## Nucleolysin TIAR (TIAL1) in Homo sapiens (entries 1 to 284 of 853)

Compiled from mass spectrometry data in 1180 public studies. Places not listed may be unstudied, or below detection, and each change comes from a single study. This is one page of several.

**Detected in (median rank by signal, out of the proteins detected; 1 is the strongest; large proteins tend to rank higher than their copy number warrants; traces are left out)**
  alveoli: rank 73 of 1400 (1 study)
  Flp-In T-REx 293 cells: rank 280 of 8300 (1 study)
  pluripotent stem cells: rank 360 of 5600 (1 study)
  Merkel cell carcinoma xenograft tumor (Homo sapiens with Mus musculus): rank 770 of 11000 (1 study)
  small airway: rank 380 of 2600 (1 study)
  mammary xenograft tumor (Homo sapiens with Mus musculus): rank 670 of 8100 (1 study)
  A375R cells: rank 600 of 5600 (1 study)
  OV231 cells: rank 680 of 7200 (1 study)
  OVCAR-3 cells: rank 700 of 7300 (3 studies, 690 to 1300)
  iPSC-derived dopaminergic neurons: rank 760 of 8800 (1 study)
  lung microvascular endothelial cells: rank 590 of 4600 (1 study)
  LUHMES cells: rank 630 of 4700 (2 studies, 550 to 710)
  MFM223 and MDA-MB-231 cells: rank 760 of 6900 (1 study)
  fibroblasts (Homo sapiens with Murine respirovirus): rank 800 of 7300 (1 study)
  pancreatic cancer cells: rank 790 of 6300 (3 studies, 360 to 1100)
  CD8+ CAR-T cells: rank 800 of 6400 (1 study)
  naive pluripotent stem cells: rank 680 of 4300 (1 study)
  HD-MB03 cells: rank 700 of 4300 (2 studies, 670 to 730)
  iPSC-derived neural stem cells: rank 420 of 1500 (1 study)
  IMR-90 cells: rank 940 of 7500 (1 study)
  iPSC-derived neural stem cells (Homo sapiens with Dengue virus): rank 440 of 1500 (1 study)
  KM12SM cells: rank 940 of 6700 (1 study)
  MM6 cells: rank 890 of 5900 (1 study)
  MD55A3 cells: rank 1000 of 7700 (1 study)
  embryoid bodies: rank 1000 of 7200 (1 study)
  LX-2 cells: rank 1000 of 7300 (2 studies, 790 to 1200)
  SW620 cells: rank 960 of 6500 (5 studies, 720 to 1300)
  A375 cells: rank 920 of 5900 (14 studies, middle half 860 to 1200)
  OV81.2 cells: rank 1000 of 7200 (1 study)
  luminal progenitor cells: rank 910 of 5800 (1 study)
  hematopoietic stem cells: rank 720 of 3500 (1 study)
  MNT-1 cells: rank 940 of 5800 (2 studies, 900 to 980)
  KM12C cells: rank 1000 of 6800 (1 study)
  MUTZ-3 cells: rank 800 of 4200 (1 study)
  imBMEP-A cells: rank 750 of 3500 (1 study)
  Kasumi-1 cells: rank 900 of 5000 (2 studies, 760 to 1000)
  BEAS-2B cells: rank 910 of 5100 (2 studies, 580 to 1200)
  iPSC-derived neural stem cells (Homo sapiens with Zika virus): rank 490 of 1500 (1 study)
  stem cell-derived islets: rank 880 of 4700 (1 study)
  SW480 cells: rank 1100 of 6700 (8 studies, middle half 970 to 1400)
  LS180 cells: rank 1400 of 11000 (1 study)
  H460 cells: rank 900 of 4800 (2 studies, 850 to 960)
  NCI-H660 cells: rank 1300 of 9500 (1 study)
  LPS141 cells: rank 1200 of 8200 (1 study)
  HMC3 cells: rank 1200 of 8100 (2 studies, 1100 to 1300)
  VL-17A cells: rank 1000 of 6100 (1 study)
  HPNE cells: rank 940 of 4900 (1 study)
  SK-N-BE(2) cells: rank 1100 of 6600 (2 studies, 980 to 1200)
  neuroblastoma cells: rank 650 of 2300 (2 studies, 200 to 1100)
  induced hepatocytes: rank 1000 of 5900 (1 study)
  RS4;11 cells: rank 1000 of 5800 (1 study)
  HaCaT cells (Homo sapiens with Human alphaherpesvirus 1): rank 1000 of 5800 (1 study)
  OECM-1 cells: rank 1100 of 6700 (1 study)
  CD4+CCR6+ T cells: rank 960 of 5000 (1 study)
  EOL-1 cells: rank 1000 of 5900 (1 study)
  CD4+ CAR-T cells: rank 980 of 5100 (1 study)
  IMR-32 cells: rank 780 of 3200 (1 study)
  BLM cells: rank 1200 of 7700 (1 study)
  KARPAS-45 cells: rank 810 of 3400 (1 study)
  prostate cancer cells: rank 940 of 4500 (4 studies, 370 to 2000)
  H441 cells: rank 1200 of 7600 (3 studies, 980 to 1400)
  Mono-Mac-6 cells: rank 1100 of 6000 (1 study)
  breast cell lines: rank 700 of 2300 (1 study)
  induced pluripotent stem cells: rank 1300 of 7200 (17 studies, middle half 1000 to 1900)
  lymphoma cell lines: rank 1400 of 9100 (1 study)
  colon organoids: rank 1000 of 4800 (2 studies, 770 to 1300)
  JeKo-1 cells: rank 1100 of 5500 (1 study)
  pancreatic stroma: rank 1100 of 5300 (1 study)
  testis: rank 1100 of 5700 (1 study)
  Ewing sarcoma xenograft tumors (Homo sapiens with Mus musculus): rank 1100 of 5600 (1 study)
  LNCaP cells: rank 1200 of 6100 (6 studies, 910 to 2000)
  kidney tubular epithelial cells: rank 1500 of 9200 (1 study)
  MV4-11 cells: rank 1200 of 6700 (5 studies, 780 to 1700)
  22Rv1 cells: rank 1100 of 5100 (8 studies, middle half 980 to 1600)
  SD-1 cells: rank 1100 of 5700 (1 study)
  ALL-SIL cells: rank 870 of 3300 (1 study)
  hESC-derived organoids: rank 1300 of 7200 (1 study)
  Panc-1 cells: rank 1100 of 5600 (8 studies, middle half 1000 to 1200)
  SK-MEL-2 cells: rank 1400 of 8000 (1 study)
  CuFi-5 cells: rank 930 of 3700 (1 study)
  iPSC-derived endothelial cells: rank 1300 of 6700 (1 study)
  SET-2 cells: rank 1200 of 5900 (1 study)
  KG-1a cells: rank 1200 of 6000 (1 study)
  PLB-985 cells: rank 1200 of 5900 (1 study)
  H9 embryonic stem cells: rank 1000 of 4600 (1 study)
  PL-21 cells: rank 1200 of 5700 (1 study)
  UT-7 cells: rank 1200 of 5900 (1 study)
  AC16 cells: rank 1200 of 6500 (2 studies, 1200 to 1300)
  adipose-derived stem cells: rank 860 of 3100 (1 study)
  RPMI-8226 cells: rank 1200 of 6200 (2 studies, 1200 to 1300)
  KG-1 cells: rank 1200 of 6000 (1 study)
  CD34+ hematopoietic stem/progenitor cells: rank 1300 of 7000 (1 study)
  HEK293T cells (Homo sapiens with Severe acute respiratory syndrome coronavirus 2): rank 1100 of 5200 (1 study)
  HSC-6 cells: rank 890 of 3200 (1 study)
  A549 cells (Homo sapiens with Influenza A virus): rank 1300 of 7100 (4 studies, 1200 to 1800)
  MOLM-13 cells: rank 1200 of 5800 (3 studies, 770 to 1200)
  U-87 MG cells: rank 1400 of 7400 (3 studies, 1200 to 1500)
  SEM cells: rank 1400 of 8100 (1 study)
  WPMY-1 cells: rank 880 of 3100 (1 study)
  memory T cells: rank 1200 of 5500 (1 study)
  HEL cells: rank 1200 of 5500 (1 study)
  iPSC-derived cardiac cells: rank 1300 of 6800 (1 study)
  metastatic pancreatic ductal adenocarcinoma tumor: rank 1300 of 7000 (1 study)
  OMM2.5 cells: rank 920 of 3400 (1 study)
  SKM-1 cells: rank 1200 of 6000 (1 study)
  mammary epithelial and breast cancer cell lines: rank 1000 of 4300 (1 study)
  Huh7 cells (Homo sapiens with SARS coronavirus): rank 1300 of 6500 (1 study)
  K029A cells: rank 1300 of 6600 (1 study)
  embryonic stem cells: rank 1400 of 7200 (5 studies, 820 to 2300)
  HPB-ALL cells: rank 920 of 3200 (1 study)
  HCT116 cells: rank 1200 of 5300 (33 studies, middle half 1000 to 1500)
  PSN1 cells: rank 1500 of 8900 (1 study)
  HEK293 cells: rank 1200 of 5500 (45 studies, middle half 920 to 1400)
  spleen: rank 920 of 3200 (1 study)
  diffuse intrinsic pontine glioma cells: rank 830 of 2600 (1 study)
  HSB-2 cells: rank 940 of 3300 (1 study)
  SCaBER cells: rank 1200 of 5400 (1 study)
  143B cells: rank 1100 of 4500 (1 study)
  HL-60 cells: rank 1200 of 5500 (4 studies, 870 to 3500)
  LOUCY cells: rank 1000 of 3600 (1 study)
  BT-549 cells: rank 1300 of 5900 (4 studies, 670 to 1800)
  NT2-D1 cells: rank 1100 of 4800 (1 study)
  tumor: rank 1300 of 6200 (1 study)
  N/TERT-1 keratinocytes: rank 1400 of 6900 (1 study)
  transplanted colon organoids: rank 1100 of 4700 (1 study)
  CD4+ T cells: rank 1200 of 5200 (4 studies, 880 to 1500)
  HEL92.1.7 cells: rank 1300 of 5800 (1 study)
  proximal tubular epithelial cells: rank 1300 of 6400 (1 study)
  PEO1 cells: rank 1300 of 6300 (1 study)
  HLE-B3 cells: rank 1100 of 4600 (1 study)
  SK-MEL-147 cells: rank 1500 of 8000 (1 study)
  naive T cells: rank 1200 of 5400 (1 study)
  iPSC-derived myoblasts: rank 1300 of 5700 (1 study)
  ML-2 cells: rank 1300 of 5800 (1 study)
  A431 cells: rank 1300 of 6200 (4 studies, 680 to 1600)
  T-REx-293 cells: rank 1400 of 7100 (2 studies, 1200 to 1700)
  BT40 cells: rank 1100 of 4600 (1 study)
  HAP1 cells: rank 1400 of 7100 (10 studies, middle half 1100 to 2100)
  Jurkat cells: rank 1300 of 5900 (18 studies, middle half 910 to 1800)
  MCF10A cells: rank 1300 of 5600 (9 studies, middle half 1200 to 1500)
  neural progenitor cells: rank 1400 of 7300 (3 studies, 1300 to 2200)
  fibroblasts: rank 1300 of 5700 (6 studies, 820 to 2100)
  T cells: rank 1000 of 3700 (7 studies, 700 to 1900)
  naive B cells: rank 980 of 3300 (2 studies, 640 to 1300)
  U251 cells: rank 1300 of 5400 (3 studies, 1100 to 2200)
  DKFZ-BT40 cells: rank 1300 of 5600 (1 study)
  colorectal cancer organoids: rank 1200 of 4600 (4 studies, 680 to 3500)
  brain endothelial cells: rank 1600 of 8500 (1 study)
  bone marrow plasma cells: rank 1200 of 4900 (2 studies, 1100 to 1300)
  SUP-T1 cells: rank 960 of 3100 (1 study)
  HEK293T cells: rank 1300 of 5400 (43 studies, middle half 980 to 1700)
  JHOC-5 cells: rank 1400 of 6900 (2 studies, 1200 to 1700)
  SCC13 cells: rank 1100 of 4400 (1 study)
  kidney endothelial cells: rank 1600 of 8500 (1 study)
  THP-1 cells (Homo sapiens with Semliki Forest virus): rank 1200 of 4900 (1 study)
  umbilical vein endothelial cells: rank 1300 of 5400 (5 studies, 920 to 2000)
  iPSC-derived midbrain progenitor cells: rank 1400 of 6700 (1 study)
  AML cells: rank 1300 of 5800 (4 studies, 900 to 1900)
  Ramos cells: rank 1200 of 4500 (5 studies, 930 to 2800)
  MOLT-16 cells: rank 1000 of 3400 (1 study)
  SW480 and SW620 cells: rank 1000 of 3700 (1 study)
  KM12 cells: rank 1300 of 5500 (2 studies, 1100 to 1500)
  HUVEC-CS cells: rank 1300 of 5900 (1 study)
  KMS-34 cells: rank 1200 of 4700 (1 study)
  Huh7 cells (Homo sapiens with Severe acute respiratory syndrome coronavirus 2): rank 1300 of 5900 (2 studies, 1100 to 1600)
  N/TERT keratinocytes: rank 1200 of 4700 (1 study)
  colon cancer cells: rank 1400 of 6100 (1 study)
  MDA-MB-231 cells: rank 1200 of 4700 (35 studies, middle half 940 to 1500)
  HEK293 Flp-In cells: rank 1600 of 8400 (1 study)
  SiHa cells (Homo sapiens with Human papillomavirus type 16): rank 1100 of 3900 (1 study)
  A549 cells (Homo sapiens with Influenza B virus): rank 1300 of 5300 (1 study)
  K562 cells: rank 1400 of 6100 (19 studies, middle half 1100 to 2000)
  SIG-M5 cells: rank 1400 of 5800 (1 study)
  HBEC3-KT cells: rank 1200 of 4600 (1 study)
  EA.hy926 cells: rank 1600 of 7900 (2 studies, 640 to 2500)
  P12-ICHIKAWA cells: rank 1000 of 3300 (1 study)
  OCI-AML5 cells: rank 1400 of 5900 (1 study)
  NIH:OVCAR-3 cells: rank 1200 of 4900 (1 study)
  CCRF-CEM cells: rank 1100 of 3600 (1 study)
  low-grade serous ovarian carcinoma cell lines: rank 1300 of 5500 (1 study)
  LM3 cells: rank 1300 of 5300 (1 study)
  MM.1S cells: rank 1300 of 5600 (8 studies, middle half 960 to 1700)
  C-28/I2 cells: rank 1100 of 3800 (1 study)
  A549 cells: rank 1400 of 6300 (28 studies, middle half 1200 to 1700)
  cardiac organoids: rank 1300 of 5000 (2 studies, 960 to 1600)
  pancreas: rank 1200 of 4500 (5 studies, 890 to 2000)
  SCC-25 cells: rank 1000 of 3300 (1 study)
  LS1034 cells: rank 1600 of 7900 (1 study)
  MCF-7 cells: rank 1200 of 4600 (31 studies, middle half 950 to 1400)
  HPAF-II cells: rank 1100 of 3800 (2 studies, 1000 to 1200)
  HFFF-TERT fibroblasts (Homo sapiens with Human betaherpesvirus 5): rank 1500 of 7000 (2 studies, 1200 to 1900)
  HUVEC: rank 1400 of 6300 (6 studies, 1100 to 1700)
  RPE1 cells: rank 1000 of 3000 (5 studies, 830 to 1400)
  HT-1080 cells: rank 1200 of 4600 (4 studies, 830 to 1500)
  tonsil: rank 1300 of 5000 (1 study)
  ovarian tumor: rank 1600 of 7300 (3 studies, 1400 to 1700)
  H1792 cells: rank 980 of 2900 (1 study)
  lung endothelial cells: rank 1700 of 8500 (1 study)
  ME-1 cells: rank 1400 of 5800 (1 study)
  brain organoids (Homo sapiens with Oropouche virus): rank 1300 of 5200 (1 study)
  CD8+ T cell clones: rank 980 of 2800 (1 study)
  UM-UC-3 cells: rank 1200 of 4100 (2 studies, 1100 to 1300)
  LN-229 cells: rank 990 of 2900 (1 study)
  NCI-H1650 cells: rank 1100 of 3300 (1 study)
  1321N1 cells: rank 1900 of 11000 (1 study)
  T24 cells: rank 1400 of 5700 (3 studies, 1300 to 2900)
  SK-N-BE(2) cells (Homo sapiens with Human alphaherpesvirus 3): rank 1400 of 5600 (1 study)
  HT-29 cells: rank 1600 of 7100 (6 studies, 890 to 1800)
  H4 cells: rank 1300 of 5100 (1 study)
  trophectoderm-like cells: rank 1700 of 8600 (1 study)
  ES-2 cells: rank 1300 of 4800 (1 study)
  RC-K8 cells: rank 1600 of 7800 (1 study)
  kidney tubules: rank 1300 of 5000 (1 study)
  activated CD4+ T cells: rank 1100 of 3400 (1 study)
  Ishikawa cells: rank 1400 of 5400 (2 studies, 1100 to 1600)
  PEER cells: rank 1100 of 3400 (1 study)
  articular chondrocytes: rank 1600 of 7200 (1 study)
  patient-derived glioblastoma cells: rank 1200 of 4100 (1 study)
  SH-SY5Y cells: rank 1600 of 7500 (13 studies, middle half 1300 to 2100)
  liver endothelial cells: rank 1700 of 8400 (1 study)
  AC16 cells (Homo sapiens with Severe acute respiratory syndrome coronavirus 2): rank 1200 of 4400 (1 study)
  CD8+ T cells: rank 970 of 2600 (3 studies, 700 to 1400)
  MEG-01 cells: rank 1600 of 7300 (2 studies, 1600 to 1700)
  DU145 cells: rank 1500 of 6200 (2 studies, 1200 to 1800)
  SCC61 cells: rank 1100 of 3300 (1 study)
  induced regulatory T cells: rank 1100 of 3500 (1 study)
  Huh7 cells: rank 1600 of 7200 (11 studies, middle half 1200 to 1800)
  U2OS cells: rank 1300 of 4800 (20 studies, middle half 970 to 1900)
  jejunal enteroids: rank 1600 of 6700 (1 study)
  VM-Cub-1 cells: rank 940 of 2400 (1 study)
  pancreatic islets: rank 1500 of 5800 (2 studies, 880 to 2000)
  293T cells: rank 1400 of 5400 (2 studies, 1100 to 1700)
  trophoblast stem cells: rank 1400 of 5200 (2 studies, 700 to 2100)
  HaCaT cells: rank 1200 of 3900 (7 studies, 960 to 1800)
  A431/CCKBR cells: rank 1100 of 3500 (1 study)
  NCI-H929 cells: rank 1800 of 8500 (1 study)
  RKO cells: rank 1400 of 5200 (9 studies, middle half 1200 to 1500)
  HFF-1 cells: rank 1300 of 4700 (4 studies, 1100 to 2100)
  OCI-AML3 cells: rank 1400 of 5100 (2 studies, 1200 to 1600)
  blood outgrowth endothelial cells: rank 1800 of 8300 (1 study)
  293T cells (Homo sapiens with Severe acute respiratory syndrome coronavirus 2): rank 1700 of 7600 (1 study)
  blastocyst: rank 1500 of 5800 (1 study)
  THP-1 cells: rank 1300 of 4600 (16 studies, middle half 1100 to 1600)
  cardiac endothelial cells: rank 1800 of 8400 (1 study)
  THP-1 macrophages: rank 1400 of 5200 (8 studies, middle half 1100 to 1900)
  neurons: rank 1500 of 5800 (1 study)
  double-positive cells: rank 1500 of 5800 (1 study)
  PL45 cells: rank 990 of 2500 (1 study)
  ERα-CALUX cells: rank 1400 of 4700 (1 study)
  SK-N-BE(2)-C cells: rank 1400 of 4700 (1 study)
  U1 cells (Homo sapiens with Human immunodeficiency virus 1): rank 1600 of 6400 (1 study)
  iPSC-derived cardioids: rank 1400 of 4600 (1 study)
  low-density neutrophils: rank 1100 of 3200 (1 study)
  keratinocytes: rank 1300 of 4100 (6 studies, 1200 to 1600)
  Expi293F cells: rank 1200 of 3400 (1 study)
  colon goblet cells: rank 1700 of 6800 (1 study)
  colorectal adenoma: rank 1500 of 5200 (2 studies, 740 to 2200)
  chronic lymphocytic leukemia cells: rank 1300 of 3800 (3 studies, 700 to 1300)
  cortical organoids: rank 1400 of 4900 (3 studies, 1100 to 2500)
  peripheral blood leukocytes: rank 1300 of 4100 (1 study)
  DKFZ-BT66 cells: rank 1500 of 5700 (1 study)
  KBM-7 cells: rank 1800 of 7500 (1 study)
  KGN cells: rank 1300 of 4100 (3 studies, 1100 to 1500)
  Panc 10.05 cells: rank 1500 of 5500 (1 study)
  HMy2.C1R cells: rank 1800 of 7700 (1 study)
  hTERT RPE-1 cells: rank 1700 of 7100 (3 studies, 1300 to 3400)
  LNCaP-abl cells: rank 890 of 1900 (1 study)
  colorectal tumor: rank 1500 of 5100 (4 studies, 480 to 2200)
  thymus: rank 1100 of 3100 (1 study)
  induced neurons: rank 1600 of 5900 (5 studies, 790 to 2600)
  MelJuSo cells: rank 1500 of 5000 (2 studies, 1000 to 1900)
  OE33 cells: rank 1400 of 4600 (2 studies, 1300 to 1500)
  B cells: rank 1400 of 4400 (2 studies, 640 to 2100)
  SK-HEP-1 cells: rank 1200 of 3600 (1 study)
  ChiPS4 cells: rank 1300 of 3900 (1 study)
  cortical plate: rank 1100 of 2600 (1 study)
  dermal lymphatic endothelial cells: rank 1400 of 4600 (1 study)
  NCI-H1975 cells: rank 1500 of 5500 (2 studies, 1200 to 1900)
  mesenchymal stem cells: rank 1700 of 6300 (3 studies, 1200 to 2300)
  iPSC-derived cardiomyocytes: rank 1400 of 4600 (8 studies, middle half 1000 to 1700)
  HFFF2 cells (Homo sapiens with Human betaherpesvirus 5): rank 1700 of 6800 (1 study)
  SK-N-SH cells (Homo sapiens with Japanese encephalitis virus): rank 1200 of 3200 (1 study)
  VCaP cells: rank 1700 of 6300 (2 studies, 1400 to 2000)
  melanoma tumor: rank 1100 of 2700 (1 study)